# APG GDSL esterase/lipase APG in Arabidopsis thaliana

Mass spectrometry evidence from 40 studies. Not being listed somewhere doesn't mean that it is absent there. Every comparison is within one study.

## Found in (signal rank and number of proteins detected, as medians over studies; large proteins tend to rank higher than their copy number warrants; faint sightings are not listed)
mature pollen; #48 of 3700 (1 study)
leaf epidermis; #560 of 3700 (1 study)
leaf trichomes; #430 of 940 (1 study)
leaf epidermis (Arabidopsis thaliana with Fusarium graminearum); #990 of 3600 (1 study)
rosette; #1000 of 3100 (4 studies, 710 to 1700)
whole plant; #1400 of 5600 (4 studies, 940 to 4100)
leaf; #990 of 2900 (6 studies, 350 to 1800)
seedling; #1500 of 4500 (12 studies, middle half 920 to 2200)
seed; #2300 of 7800 (1 study)
shoot; #2300 of 5200 (4 studies, 1700 to 3100)

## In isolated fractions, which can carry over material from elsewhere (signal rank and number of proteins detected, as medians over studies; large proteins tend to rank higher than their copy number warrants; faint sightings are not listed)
inflorescence, nuclei-enriched extract; #81 of 3200 (1 study)
rosette, apoplast; #77 of 820 (1 study)
leaf apoplast, apoplastic fluid; #150 of 1400 (2 studies, 74 to 230)
leaf, cell wall; #270 of 2300 (1 study)
leaf apoplast, apoplastic fluid (Arabidopsis thaliana with Albugo candida); #460 of 2000 (1 study)
hypocotyl, cytosol; #800 of 2900 (1 study)
seed, monosomes; #1300 of 6300 (1 study)

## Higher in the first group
150 mM NaCl (24 h) vs control medium [roots of 21-day-old Arabidopsis thaliana Col-0 seedlings]: 1.9× (n=3)
Cvi-0 vs Col-0, imbibed seeds, polysomal fraction [seeds of Arabidopsis thaliana accession Cvi-0 vs seeds of Arabidopsis thaliana accession Col-0]: 2.6× (n=3)

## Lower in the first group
imbibed (48 h) vs after-ripened seeds, monosomal fraction [seeds of Arabidopsis thaliana accession Col-0]: 9.7× (n=3)
24 h white light vs 0 h (etiolated) [whole seedlings of Arabidopsis thaliana Col-0 grown 3 days in the dark]: 1.7× (n=3)
48 h white light vs 0 h (etiolated) [whole seedlings of Arabidopsis thaliana Col-0 grown 3 days in the dark]: 3× (n=3)
72 h white light vs 0 h (etiolated) [whole seedlings of Arabidopsis thaliana Col-0 grown 3 days in the dark]: 2.9× (n=3)
96 h white light vs 0 h (etiolated) [whole seedlings of Arabidopsis thaliana Col-0 grown 3 days in the dark]: 2.8× (n=3)
var1-1 mutant vs wild type, under cold stress at 12 °C [whole Arabidopsis thaliana plants]: 2.2× (n=3)
nitrogen starvation vs control with nitrogen, in atg5 knockout [Arabidopsis thaliana plants]: 3.6× (n=4)
nitrogen starvation vs control with nitrogen, in atg7 knockout [Arabidopsis thaliana plants]: 10× (n=4)
nitrogen starvation vs control with nitrogen, in atg8 nine-gene mutant [Arabidopsis thaliana plants]: 2.8× (n=4)